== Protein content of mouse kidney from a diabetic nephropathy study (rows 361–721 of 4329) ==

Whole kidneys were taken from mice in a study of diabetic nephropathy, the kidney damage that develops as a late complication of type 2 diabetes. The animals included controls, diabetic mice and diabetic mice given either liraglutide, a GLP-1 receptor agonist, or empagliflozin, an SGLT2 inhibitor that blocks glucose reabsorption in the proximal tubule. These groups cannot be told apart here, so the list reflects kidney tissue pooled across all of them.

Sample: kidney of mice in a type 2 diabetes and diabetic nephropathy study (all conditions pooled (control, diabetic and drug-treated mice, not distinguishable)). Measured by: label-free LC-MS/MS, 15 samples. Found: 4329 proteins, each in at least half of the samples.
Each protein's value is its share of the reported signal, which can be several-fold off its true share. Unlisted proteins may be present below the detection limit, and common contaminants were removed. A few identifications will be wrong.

• Alpha-2-HS-glycoprotein (Ahsg) [P29699]  0.057%
• Plastin-3 (Pls3) [Q99K51]  0.057%
• Endoribonuclease LACTB2 (Lactb2) [Q99KR3]  0.057%
• Prohibitin 1 (Phb1) [P67778]  0.056%
• Cytochrome c oxidase subunit 6C (Cox6c) [Q9CPQ1]  0.056%
• N(G),N(G)-dimethylarginine dimethylaminohydrolase 1 (Ddah1) [Q9CWS0]  0.056%
• AP-2 complex subunit beta (Ap2b1) [Q9DBG3]  0.056%
• Mitochondrial 2-oxoglutarate/malate carrier protein (Slc25a11) [Q9CR62]  0.056%
• NADH dehydrogenase [ubiquinone] flavoprotein 2, mitochondrial (Ndufv2) [Q9D6J6]  0.056%
• Thioredoxin-dependent peroxide reductase, mitochondrial (Prdx3) [P20108]  0.056%
• Large ribosomal subunit protein uL10 (Rplp0) [P14869]  0.056%
• Destrin (Dstn) [Q9R0P5]  0.055%
• Peroxiredoxin-2 (Prdx2) [Q61171]  0.055%
• Collagen alpha-1(XIV) chain (Col14a1) [Q80X19]  0.055%
• T-complex protein 1 subunit theta (Cct8) [P42932]  0.055%
• ADP-ribosylation factor 1 (Arf1/Arf3) [P84078]  0.055%
• NADH dehydrogenase [ubiquinone] iron-sulfur protein 3, mitochondrial (Ndufs3) [Q9DCT2]  0.054%
• Amino acid transporter heavy chain SLC3A1 (Slc3a1) [Q91WV7]  0.054%
• Lipoamide acyltransferase component of branched-chain alpha-keto acid dehydrogenase complex, mitochondrial (Dbt) [P53395]  0.054%
• D-beta-hydroxybutyrate dehydrogenase, mitochondrial (Bdh1) [Q80XN0]  0.054%
• Dimethylglycine dehydrogenase, mitochondrial (Dmgdh) [Q9DBT9]  0.054%
• Acetyl-coenzyme A synthetase 2-like, mitochondrial (Acss1) [Q99NB1]  0.054%
• NADH dehydrogenase [ubiquinone] 1 alpha subcomplex subunit 8 (Ndufa8) [Q9DCJ5]  0.053%
• Lysozyme C-2 (Lyz2) [P08905]  0.053%
• Peroxisomal acyl-coenzyme A oxidase 3 (Acox3) [Q9EPL9]  0.053%
• Sepiapterin reductase (Spr) [Q64105]  0.053%
• UDP-glucuronosyltransferase 3A2 (Ugt3a2) [Q8JZZ0]  0.052%
• Myosin-10 (Myh10) [Q61879]  0.052%
• AP-2 complex subunit alpha-2 (Ap2a2) [P17427]  0.052%
• Lamin-B1 (Lmnb1) [P14733]  0.052%
• Meprin A subunit beta (Mep1b) [Q61847]  0.052%
• Aquaporin-1 (Aqp1) [Q02013]  0.052%
• Acyl-coenzyme A synthetase ACSM3, mitochondrial (Acsm3) [Q3UNX5]  0.052%
• Small ribosomal subunit protein RACK1 (Rack1) [P68040]  0.052%
• NADPH--cytochrome P450 reductase (Por) [P37040]  0.052%
• Dihydropteridine reductase (Qdpr) [Q8BVI4]  0.052%
• Macrophage-capping protein (Capg) [P24452]  0.051%
• 6-phosphogluconate dehydrogenase, decarboxylating (Pgd) [Q9DCD0]  0.051%
• 2-Hydroxyacid oxidase 2 (Hao2) [Q9NYQ2]  0.051%
• Non-selective voltage-gated ion channel VDAC3 (Vdac3) [Q60931]  0.051%
• Glutaryl-CoA dehydrogenase, mitochondrial (Gcdh) [Q60759]  0.051%
• Cell division control protein 42 homolog (Cdc42) [P60766]  0.05%
• NADH dehydrogenase [ubiquinone] 1 beta subcomplex subunit 9 (Ndufb9) [Q9CQJ8]  0.05%
• Carboxylesterase 1D (Ces1d) [Q8VCT4]  0.05%
• Small ribosomal subunit protein eS4 (Rps4x) [P62702]  0.05%
• Heat shock 70 kDa protein 4 (Hspa4) [Q61316]  0.05%
• Anion exchange protein (Slc4a4) [E3VWA1]  0.05%
• Mitochondrial dicarboxylate carrier (Slc25a10) [Q9QZD8]  0.05%
• Glutathione S-transferase theta-2 (Gstt2) [Q61133]  0.05%
• Transgelin (Tagln) [P37804]  0.05%
• Solute carrier family 12 member 1 (Slc12a1) [P55014]  0.049%
• Neutral alpha-glucosidase AB (Ganab) [Q8BHN3]  0.049%
• NADH dehydrogenase [ubiquinone] 1 alpha subcomplex subunit 12 (Ndufa12) [Q7TMF3]  0.049%
• Cysteine and glycine-rich protein 1 (Csrp1) [P97315]  0.048%
• Nucleolin (Ncl) [P09405]  0.048%
• Small ribosomal subunit protein uS2 (Rpsa) [P14206]  0.048%
• Kininogen-1 (Kng1) [O08677]  0.048%
• ADP/ATP translocase 1 (Slc25a4) [P48962]  0.048%
• Homogentisate 1,2-dioxygenase (Hgd) [O09173]  0.048%
• Cytochrome c oxidase subunit 7A2, mitochondrial (Cox7a2) [P48771]  0.048%
• Keratin, type II cytoskeletal 8 (Krt8) [P11679]  0.048%
• Large ribosomal subunit protein uL4 (Rpl4) [Q9D8E6]  0.048%
• Persulfide dioxygenase ETHE1, mitochondrial (Ethe1) [Q9DCM0]  0.048%
• EH domain-containing protein 4 (Ehd4) [Q9EQP2]  0.047%
• Heat shock 70 kDa protein 1B (Hspa1b/Hspa1a) [P17879]  0.047%
• Heterogeneous nuclear ribonucleoprotein L (Hnrnpl) [Q8R081]  0.047%
• NADH dehydrogenase [ubiquinone] 1 beta subcomplex subunit 10 (Ndufb10) [Q9DCS9]  0.047%
• ATP-citrate synthase (Acly) [Q91V92]  0.047%
• Branched-chain-amino-acid aminotransferase, mitochondrial (Bcat2) [O35855]  0.047%
• Ras-related protein Rab-1A (Rab1a) [P62821]  0.047%
• Cytochrome c oxidase subunit 6A1, mitochondrial (Cox6a1) [P43024]  0.047%
• Plasminogen (Plg) [P20918]  0.047%
• Alanine--glyoxylate aminotransferase 2, mitochondrial (Agxt2) [Q3UEG6]  0.047%
• ATP-binding cassette sub-family D member 3 (Abcd3) [P55096]  0.047%
• Carbonic anhydrase 3 (Ca3) [P16015]  0.047%
• Protein NipSnap homolog 2 (Nipsnap2) [O55126]  0.047%
• Glutamyl aminopeptidase (Enpep) [P16406]  0.047%
• Acyl-CoA dehydrogenase family member 10 (Acad10) [Q8K370]  0.047%
• Sorting and assembly machinery component 50 homolog (Samm50) [Q8BGH2]  0.047%
• NADH-cytochrome b5 reductase 3 (Cyb5r3) [Q9DCN2]  0.047%
• Xylulose kinase (Xylb) [Q3TNA1]  0.046%
• 14-3-3 protein theta (Ywhaq) [P68254]  0.046%
• Igh protein (Igh-VJ558) [Q99KA4]  0.046%
• Dehydrogenase/reductase SDR family member 6 (Bdh2) [Q8JZV9]  0.046%
• Polyadenylate-binding protein 1 (Pabpc1) [P29341]  0.046%
• AHNAK nucleoprotein (Ahnak) [E9Q616]  0.046%
• Cysteine sulfinic acid decarboxylase (Csad) [Q9DBE0]  0.045%
• 14-3-3 protein beta/alpha (Ywhab) [Q9CQV8]  0.045%
• Ketohexokinase (Khk) [P97328]  0.045%
• Fermitin family homolog 2 (Fermt2) [Q8CIB5]  0.045%
• Small ribosomal subunit protein eS8 (Rps8) [P62242]  0.045%
• Glutathione S-transferase theta-1 (Gstt1) [Q64471]  0.045%
• Proteasome activator complex subunit 1 (Psme1) [P97371]  0.045%
• Flavin-containing monooxygenase 1 (Fmo1) [P50285]  0.045%
• Fatty acid-binding protein, heart (Fabp3) [P11404]  0.045%
• Actin-related protein 2 (Actr2) [P61161]  0.045%
• Glutaminase kidney isoform, mitochondrial (Gls) [D3Z7P3]  0.045%
• Maleylacetoacetate isomerase (Gstz1) [Q9WVL0]  0.045%
• Carbonyl reductase [NADPH] 1 (Cbr1) [P48758]  0.044%
• Small ribosomal subunit protein uS3 (Rps3) [P62908]  0.044%
• Immunoglobulin heavy constant gamma 2B (Ighg2b) [P01867]  0.044%
• Elongation factor 1-gamma (Eef1g) [Q9D8N0]  0.044%
• Glutathione reductase, mitochondrial (Gsr) [P47791]  0.044%
• Glycerol-3-phosphate dehydrogenase, mitochondrial (Gpd2) [Q64521]  0.044%
• Protein disulfide-isomerase A6 (Pdia6) [Q922R8]  0.044%
• Epoxide hydrolase 1 (Ephx1) [Q9D379]  0.044%
• Glycogen phosphorylase, liver form (Pygl) [Q9ET01]  0.044%
• Coatomer subunit alpha (Copa) [Q8CIE6]  0.044%
• Collagen alpha-1(I) chain (Col1a1) [P11087]  0.044%
• Adenosine 5'-monophosphoramidase HINT1 (Hint1) [P70349]  0.043%
• Phosphoglucomutase-1 (Pgm1) [Q9D0F9]  0.043%
• Small ribosomal subunit protein uS17 (Rps11) [P62281]  0.043%
• Ferritin (Ftl1) [Q9CPX4]  0.043%
• Leukotriene A-4 hydrolase (Lta4h) [P24527]  0.043%
• NADH dehydrogenase [ubiquinone] 1 alpha subcomplex subunit 6 (Ndufa6) [Q9CQZ5]  0.043%
• Small ribosomal subunit protein eS1 (Rps3a) [P97351]  0.043%
• Ribonuclease inhibitor (Rnh1) [Q91VI7]  0.043%
• Electrogenic aspartate/glutamate antiporter SLC25A12, mitochondrial (Slc25a12) [Q8BH59]  0.042%
• Thymosin beta-4 (Tmsb4x) [P20065]  0.042%
• Annexin A4 (Anxa4) [P97429]  0.042%
• Enoyl-CoA delta isomerase 2 (Eci2) [Q9WUR2]  0.042%
• Cathepsin B (Ctsb) [P10605]  0.042%
• Serpin H1 (Serpinh1) [P19324]  0.042%
• ATP-dependent RNA helicase A (Dhx9) [O70133]  0.042%
• Isochorismatase domain-containing protein 2A (Isoc2a) [P85094]  0.042%
• Unconventional myosin-Ic (Myo1c) [Q9WTI7]  0.041%
• Ribosome-binding protein 1 (Rrbp1) [Q99PL5]  0.041%
• Phenylalanine-4-hydroxylase (Pah) [P16331]  0.041%
• Omega-amidase NIT2 (Nit2) [Q9JHW2]  0.041%
• Peptidyl-prolyl cis-trans isomerase B (Ppib) [P24369]  0.041%
• Actin-related protein 2/3 complex subunit 2 (Arpc2) [Q9CVB6]  0.041%
• Dipeptidase 1 (Dpep1) [P31428]  0.041%
• Villin-like protein (Vill) [Q91YD6]  0.041%
• EMILIN-1 (Emilin1) [Q99K41]  0.041%
• Large ribosomal subunit protein eL8 (Rpl7a) [P12970]  0.04%
• F-actin-capping protein subunit alpha-2 (Capza2) [P47754]  0.04%
• Eukaryotic translation initiation factor 5A-1 (Eif5a) [P63242]  0.04%
• Sulfide:quinone oxidoreductase, mitochondrial (Sqor) [Q9R112]  0.04%
• Large ribosomal subunit protein uL11 (Rpl12) [P35979]  0.04%
• Hydroxylysine kinase (Hykk) [Q5U5V2]  0.04%
• Cytidine deaminase (Cda) [P56389]  0.04%
• Copper transport protein ATOX1 (Atox1) [O08997]  0.04%
• H-2 class I histocompatibility antigen, K-B alpha chain (H2-K1) [P01901]  0.04%
• Nicotinamide phosphoribosyltransferase (Nampt) [Q99KQ4]  0.04%
• Keratin, type I cytoskeletal 19 (Krt19) [P19001]  0.04%
• EH domain-containing protein 1 (Ehd1) [Q9WVK4]  0.04%
• Isocitrate dehydrogenase [NAD] subunit gamma 1, mitochondrial (Idh3g) [P70404]  0.039%
• Acyl carrier protein, mitochondrial (Ndufab1) [Q9CR21]  0.039%
• Thiopurine S-methyltransferase (Tpmt) [O55060]  0.039%
• Adenylate kinase 4, mitochondrial (Ak4) [Q9WUR9]  0.039%
• Large ribosomal subunit protein eL13 (Rpl13) [P47963]  0.039%
• Glycogen phosphorylase, brain form (Pygb) [Q8CI94]  0.039%
• Talin-2 (Tln2) [Q71LX4]  0.039%
• Pterin-4-alpha-carbinolamine dehydratase (Pcbd1) [P61458]  0.039%
• Heterogeneous nuclear ribonucleoprotein H (Hnrnph1) [O35737]  0.038%
• Fatty acid synthase (Fasn) [P19096]  0.038%
• Ras-related protein Rab-5C (Rab5c) [P35278]  0.038%
• Argininosuccinate lyase (Asl) [Q91YI0]  0.038%
• Ras-related protein Rab-14 (Rab14) [Q91V41]  0.038%
• Vacuolar protein sorting-associated protein 35 (Vps35) [Q9EQH3]  0.038%
• Alcohol dehydrogenase class-3 (Adh5) [P28474]  0.038%
• Carboxylesterase 1C (Ces1c) [P23953]  0.038%
• V-type proton ATPase subunit E 1 (Atp6v1e1) [P50518]  0.038%
• Serpina1a protein (Serpina1b) [Q3KQQ4]  0.038%
• Radixin (Rdx) [P26043]  0.038%
• Isoleucine--tRNA ligase, mitochondrial (Iars2) [Q8BIJ6]  0.038%
• ATP synthase F(0) complex subunit g, mitochondrial (Atp5mg) [Q9CPQ8]  0.038%
• Enoyl-CoA hydratase domain-containing protein 2, mitochondrial (Echdc2) [Q3TLP5]  0.037%
• Small ribosomal subunit protein uS5 (Rps2) [P25444]  0.037%
• NADH dehydrogenase [ubiquinone] 1 alpha subcomplex subunit 13 (Ndufa13) [Q9ERS2]  0.037%
• Protein S100-A6 (S100a6) [P14069]  0.037%
• Methyltransferase like 7A2 (Tmt1a2) [Q5I0W6]  0.037%
• Kinesin-1 heavy chain (Kif5b) [Q61768]  0.037%
• Cytochrome b5 type B (Cyb5b) [Q9CQX2]  0.037%
• Sodium/potassium-transporting ATPase subunit gamma (Fxyd2) [Q04646]  0.037%
• NADH dehydrogenase [ubiquinone] 1 alpha subcomplex subunit 7 (Ndufa7) [Q9Z1P6]  0.037%
• T-complex protein 1 subunit gamma (Cct3) [P80318]  0.037%
• NADH dehydrogenase [ubiquinone] 1 beta subcomplex subunit 8, mitochondrial (Ndufb8) [Q9D6J5]  0.037%
• Myosin light chain kinase, smooth muscle (Mylk) [Q6PDN3]  0.037%
• Acyl-coenzyme A thioesterase 9, mitochondrial (Acot9/Acot10) [Q9R0X4]  0.037%
• Large ribosomal subunit protein uL3 (Rpl3) [P27659]  0.037%
• Peroxidasin homolog (Pxdn) [Q3UQ28]  0.036%
• NADH dehydrogenase [ubiquinone] 1 alpha subcomplex subunit 5 (Ndufa5) [Q9CPP6]  0.036%
• GTP-binding nuclear protein Ran (Ran) [P62827]  0.036%
• Spliceosome RNA helicase Ddx39b (Ddx39b) [Q9Z1N5]  0.036%
• Clusterin (Clu) [Q06890]  0.036%
• Citramalyl-CoA lyase, mitochondrial (Clybl) [Q8R4N0]  0.036%
• Myosin-14 (Myh14) [Q6URW6]  0.036%
• Parkinson disease protein 7 homolog (Park7) [Q99LX0]  0.036%
• Ras-related protein Rap-1b (Rap1b) [Q99JI6]  0.036%
• Cullin-associated NEDD8-dissociated protein 1 (Cand1) [Q6ZQ38]  0.036%
• 3-hydroxyisobutyryl-CoA hydrolase, mitochondrial (Hibch) [Q8QZS1]  0.036%
• Purine nucleoside phosphorylase (Pnp) [P23492]  0.036%
• Tyrosine-protein phosphatase non-receptor type 23 (Ptpn23) [Q6PB44]  0.036%
• Basal cell adhesion molecule (Bcam) [Q9R069]  0.036%
• T-complex protein 1 subunit zeta (Cct6a) [P80317]  0.035%
• Methylmalonyl-CoA mutase, mitochondrial (Mmut) [P16332]  0.035%
• Transthyretin (Ttr) [P07309]  0.035%
• T-complex protein 1 subunit eta (Cct7) [P80313]  0.035%
• Major vault protein (Mvp) [Q9EQK5]  0.035%
• UDP-glucose 6-dehydrogenase (Ugdh) [O70475]  0.035%
• Dolichyl-diphosphooligosaccharide--protein glycosyltransferase subunit 2 (Rpn2) [Q9DBG6]  0.035%
• Serine/threonine-protein phosphatase PP1-alpha catalytic subunit (Ppp1ca) [P62137]  0.035%
• Myoferlin (Myof) [Q69ZN7]  0.035%
• Thiosulfate sulfurtransferase (Tst) [P52196]  0.035%
• Ras-related C3 botulinum toxin substrate 1 (Rac1) [P63001]  0.035%
• Aldehyde dehydrogenase 1A1 (Aldh1a1) [P24549]  0.035%
• Beta-2-glycoprotein 1 (Apoh) [Q01339]  0.034%
• T-complex protein 1 subunit epsilon (Cct5) [P80316]  0.034%
• Calpain-2 catalytic subunit (Capn2) [O08529]  0.034%
• 14-3-3 protein gamma (Ywhag) [P61982]  0.034%
• Glutathione synthetase (Gss) [P51855]  0.034%
• Complex I assembly factor ACAD9, mitochondrial (Acad9) [Q8JZN5]  0.034%
• Chloride intracellular channel protein 1 (Clic1) [Q9Z1Q5]  0.034%
• Biglycan (Bgn) [P28653]  0.034%
• Integrin alpha-6 (Itga6) [Q61739]  0.034%
• Lon protease homolog, mitochondrial (Lonp1) [Q8CGK3]  0.034%
• ATP synthase F(0) complex subunit 8 (Mtatp8) [P03930]  0.034%
• V-type proton ATPase subunit G 1 (Atp6v1g1) [Q9CR51]  0.034%
• Large ribosomal subunit protein uL2 (Rpl8) [P62918]  0.034%
• Pyridoxal kinase (Pdxk) [Q8K183]  0.033%
• Serine/threonine-protein phosphatase 2A 65 kDa regulatory subunit A alpha isoform (Ppp2r1a) [Q76MZ3]  0.033%
• Aspartate--tRNA ligase, cytoplasmic (Dars1) [Q922B2]  0.033%
• T-complex protein 1 subunit alpha (Tcp1) [P11983]  0.033%
• Heterogeneous nuclear ribonucleoprotein U (Hnrnpu) [Q8VEK3]  0.033%
• Large ribosomal subunit protein uL22 (Rpl17) [Q9CPR4]  0.033%
• Dynamin-like GTPase OPA1, mitochondrial (Opa1) [P58281]  0.033%
• Probable ATP-dependent RNA helicase DDX5 (Ddx5) [Q61656]  0.033%
• Stress-induced-phosphoprotein 1 (Stip1) [Q60864]  0.033%
• Large ribosomal subunit protein uL1 (Rpl10a) [P53026]  0.033%
• V-type proton ATPase subunit H (Atp6v1h) [Q8BVE3]  0.033%
• Guanine nucleotide-binding protein G(I)/G(S)/G(T) subunit beta-1 (Gnb1) [P62874]  0.033%
• Sideroflexin-1 (Sfxn1) [Q99JR1]  0.033%
• Small ribosomal subunit protein uS13 (Rps18) [P62270]  0.033%
• Small ribosomal subunit protein uS4 (Rps9) [Q6ZWN5]  0.033%
• Kynurenine/alpha-aminoadipate aminotransferase, mitochondrial (Aadat) [Q9WVM8]  0.032%
• NADH dehydrogenase [ubiquinone] 1 beta subcomplex subunit 5, mitochondrial (Ndufb5) [Q9CQH3]  0.032%
• Hydroxymethylglutaryl-CoA lyase, mitochondrial (Hmgcl) [P38060]  0.032%
• Scaffold protein ILK (Ilk) [O55222]  0.032%
• Bifunctional 3'-phosphoadenosine 5'-phosphosulfate synthase 2 (Papss2) [O88428]  0.032%
• Galectin-3 (Lgals3) [P16110]  0.032%
• Large ribosomal subunit protein uL18 (Rpl5) [P47962]  0.032%
• Glutathione S-transferase kappa 1 (Gstk1) [Q9DCM2]  0.032%
• Coronin-1A (Coro1a) [O89053]  0.032%
• Biliverdin reductase A (Blvra) [Q9CY64]  0.032%
• Sodium-dependent neutral amino acid transporter B(0)AT1 (Slc6a19) [Q9D687]  0.032%
• Heterogeneous nuclear ribonucleoprotein A1 (Hnrnpa1) [P49312]  0.032%
• Prothymosin alpha (Ptma) [P26350]  0.031%
• Glutamate--cysteine ligase catalytic subunit (Gclc) [P97494]  0.031%
• Large ribosomal subunit protein eL6 (Rpl6) [P47911]  0.031%
• T-complex protein 1 subunit beta (Cct2) [P80314]  0.031%
• Glyoxalase domain-containing protein 4 (Glod4) [Q9CPV4]  0.031%
• NADH dehydrogenase [ubiquinone] iron-sulfur protein 4, mitochondrial (Ndufs4) [Q9CXZ1]  0.031%
• Cystathionine gamma-lyase (Cth) [Q8VCN5]  0.031%
• Ubiquitin-conjugating enzyme E2 N (Ube2n) [P61089]  0.031%
• Phospholipid hydroperoxide glutathione peroxidase GPX4 (Gpx4) [O70325]  0.031%
• Carnitine O-acetyltransferase (Crat) [P47934]  0.031%
• Transforming protein RhoA (Rhoa) [Q9QUI0]  0.031%
• Mitochondrial pyruvate carrier 2 (Mpc2) [Q9D023]  0.031%
• Progranulin (Grn) [P28798]  0.031%
• Ras-related protein Rab-11B (Rab11b/Rab11a) [P46638]  0.03%
• Ornithine aminotransferase, mitochondrial (Oat) [P29758]  0.03%
• 6-phosphogluconolactonase (Pgls) [Q9CQ60]  0.03%
• Secernin-2 (Scrn2) [Q8VCA8]  0.03%
• ATP-dependent RNA helicase DDX3X (Ddx3x/D1Pas1) [Q62167]  0.03%
• Presequence protease, mitochondrial (Pitrm1) [Q8K411]  0.03%
• Septin-7 (Septin7) [O55131]  0.03%
• Isobutyryl-CoA dehydrogenase, mitochondrial (Acad8) [Q9D7B6]  0.03%
• Isoamyl acetate-hydrolyzing esterase 1 homolog (Iah1) [Q9DB29]  0.03%
• Prolargin (Prelp) [Q9JK53]  0.03%
• Galectin-3-binding protein (Lgals3bp) [Q07797]  0.03%
• F-actin-capping protein subunit beta (Capzb) [P47757]  0.03%
• Protein phosphatase 1G (Ppm1g) [Q61074]  0.03%
• Oxaloacetate tautomerase Fahd2a, mitochondrial (Fahd2a) [Q3TC72]  0.03%
• Succinate-semialdehyde dehydrogenase, mitochondrial (Aldh5a1) [Q8BWF0]  0.03%
• Acylcarnitine hydrolase (Ces2c) [Q91WG0]  0.029%
• Nucleobindin-1 (Nucb1) [Q02819]  0.029%
• Polypyrimidine tract-binding protein 1 (Ptbp1) [P17225]  0.029%
• Acylamino-acid-releasing enzyme (Apeh) [Q8R146]  0.029%
• Inter alpha-trypsin inhibitor, heavy chain 4 (Itih4) [A6X935]  0.029%
• Small ribosomal subunit protein eS6 (Rps6) [P62754]  0.029%
• Programmed cell death 6-interacting protein (Pdcd6ip) [Q9WU78]  0.029%
• Erlin-2 (Erlin2) [Q8BFZ9]  0.029%
• Cytochrome P450 2J5 (Cyp2j5) [O54749]  0.029%
• Creatine kinase U-type, mitochondrial (Ckmt1) [P30275]  0.029%
• F-box only protein 50 (Nccrp1) [G3X9C2]  0.029%
• Cytochrome b-c1 complex subunit 6, mitochondrial (Uqcrh) [P99028]  0.029%
• UMP-CMP kinase (Cmpk1) [Q9DBP5]  0.028%
• Large ribosomal subunit protein uL30 (Rpl7) [P14148]  0.028%
• Hydroxyacylglutathione hydrolase, mitochondrial (Hagh) [Q99KB8]  0.028%
• NADH dehydrogenase [ubiquinone] 1 alpha subcomplex subunit 2 (Ndufa2) [Q9CQ75]  0.028%
• Ankyrin-3 (Ank3) [G5E8K5]  0.028%
• Poly(rC)-binding protein 1 (Pcbp1) [P60335]  0.028%
• Proteasome subunit alpha type (Psma5) [Q3TUI9]  0.028%
• Succinate dehydrogenase cytochrome b560 subunit, mitochondrial (Sdhc) [Q9CZB0]  0.028%
• Peroxisomal acyl-coenzyme A oxidase 2 (Acox2) [Q9QXD1]  0.028%
• Coatomer subunit delta (Arcn1) [Q5XJY5]  0.028%
• Hypoxia up-regulated protein 1 (Hyou1) [Q9JKR6]  0.028%
• Lactadherin (Mfge8) [P21956]  0.028%
• NADH dehydrogenase [ubiquinone] iron-sulfur protein 7, mitochondrial (Ndufs7) [Q9DC70]  0.028%
• Reticulon-4 (Rtn4) [Q99P72]  0.028%
• 3-hydroxyanthranilate 3,4-dioxygenase (Haao) [Q78JT3]  0.028%
• Twinfilin-1 (Twf1) [Q91YR1]  0.028%
• Hydroxyacid-oxoacid transhydrogenase, mitochondrial (Adhfe1) [Q8R0N6]  0.027%
• Cytochrome b-c1 complex subunit 9 (Uqcr10) [Q8R1I1]  0.027%
• Tripeptidyl-peptidase 1 (Tpp1) [O89023]  0.027%
• Staphylococcal nuclease domain-containing protein 1 (Snd1) [Q78PY7]  0.027%
• Ras-related protein Rab-7a (Rab7a) [P51150]  0.027%
• Desmin (Des) [P31001]  0.027%
• Acyl-protein thioesterase 1 (Lypla1) [P97823]  0.027%
• Bifunctional glutamate/proline--tRNA ligase (Eprs1) [Q8CGC7]  0.027%
• H-2 class I histocompatibility antigen, D-B alpha chain (H2-D1) [P01899]  0.027%
• Acyl-coenzyme A thioesterase 13 (Acot13) [Q9CQR4]  0.027%
• Creatine kinase B-type (Ckb) [Q04447]  0.027%
• MICOS complex subunit Mic19 (Chchd3) [Q9CRB9]  0.027%
• Tensin-1 (Tns1) [E9Q0S6]  0.027%
• Phenazine biosynthesis-like domain-containing protein 1 (Pbld1) [Q9DCG6]  0.027%
• Mitochondrial proton/calcium exchanger protein (Letm1) [Q9Z2I0]  0.027%
• UDP-N-acetylhexosamine pyrophosphorylase-like protein 1 (Uap1l1) [Q3TW96]  0.027%
• NADH dehydrogenase [ubiquinone] 1 beta subcomplex subunit 7 (Ndufb7) [Q9CR61]  0.026%
• Protein kinase C and casein kinase substrate in neurons protein 2 (Pacsin2) [Q9WVE8]  0.026%
• ATP synthase F(0) complex subunit k, mitochondrial (Atp5mk) [Q78IK2]  0.026%
• V-type proton ATPase subunit C 1 (Atp6v1c1) [Q9Z1G3]  0.026%
• GDH/6PGL endoplasmic bifunctional protein (H6pd) [Q8CFX1]  0.026%
• Annexin A3 (Anxa3) [O35639]  0.026%
• Sulfite oxidase, mitochondrial (Suox) [Q8R086]  0.026%
• Heat shock protein 105 kDa (Hsph1) [Q61699]  0.026%
• Protein S100-A13 (S100a13) [P97352]  0.026%
• Proliferation-associated protein 2G4 (Pa2g4) [P50580]  0.026%
• Coatomer subunit gamma-1 (Copg1) [Q9QZE5]  0.026%
• Splicing factor, proline- and glutamine-rich (Sfpq) [Q8VIJ6]  0.026%
• UTP--glucose-1-phosphate uridylyltransferase (Ugp2) [Q91ZJ5]  0.026%
• Pyridoxal phosphate homeostasis protein (Plpbp) [Q9Z2Y8]  0.026%
• Small ribosomal subunit protein uS7 (Rps5) [P97461]  0.025%
• Cytochrome P450 2D26 (Cyp2d26) [Q8CIM7]  0.025%
• Coatomer subunit beta (Copb1) [Q9JIF7]  0.025%
• Mitochondrial carrier homolog 2 (Mtch2) [Q791V5]  0.025%
• Complement component 1 Q subcomponent-binding protein, mitochondrial (C1qbp) [O35658]  0.025%
• Very-long-chain enoyl-CoA reductase (Tecr) [Q9CY27]  0.025%
• D-amino-acid oxidase (Dao) [P18894]  0.025%
• Tubulin beta-5 chain (Tubb5) [P99024]  0.025%
• Short/branched chain specific acyl-CoA dehydrogenase, mitochondrial (Acadsb) [Q9DBL1]  0.025%
• Tubulin beta-2B chain (Tubb2b) [Q9CWF2]  0.025%
• Ras-related protein Rab-6A (Rab6a/Rab6b) [P35279]  0.025%
• Eukaryotic translation initiation factor 3 subunit B (Eif3b) [Q8JZQ9]  0.025%
• Acetyl-CoA acetyltransferase, cytosolic (Acat2) [Q8CAY6]  0.025%
• Small ribosomal subunit protein uS11 (Rps14) [P62264]  0.025%
• Ubiquitin carboxyl-terminal hydrolase 5 (Usp5) [P56399]  0.025%
• Aminoacylase-1 (Acy1) [Q99JW2]  0.024%
• Dipeptidyl peptidase 4 (Dpp4) [P28843]  0.024%
• 26S proteasome non-ATPase regulatory subunit 2 (Psmd2) [Q8VDM4]  0.024%
• Neprilysin (Mme) [Q61391]  0.024%
• Transmembrane protein 65 (Tmem65) [Q4VAE3]  0.024%, found in 14 of 15
• Spectrin alpha chain, erythrocytic 1 (Spta1) [P08032]  0.024%
• AP-1 complex subunit beta-1 (Ap1b1) [O35643]  0.024%
• Small ribosomal subunit protein uS10 (Rps20) [P60867]  0.024%
• Broad substrate specificity ATP-binding cassette transporter ABCG2 (Abcg2) [Q7TMS5]  0.024%
• Glutamate carboxypeptidase 2 (Folh1) [O35409]  0.024%
• NSFL1 cofactor p47 (Nsfl1c) [Q9CZ44]  0.024%
• NADH dehydrogenase [ubiquinone] iron-sulfur protein 5 (Ndufs5) [Q99LY9]  0.024%
• RNA-splicing ligase RtcB homolog (Rtcb) [Q99LF4]  0.024%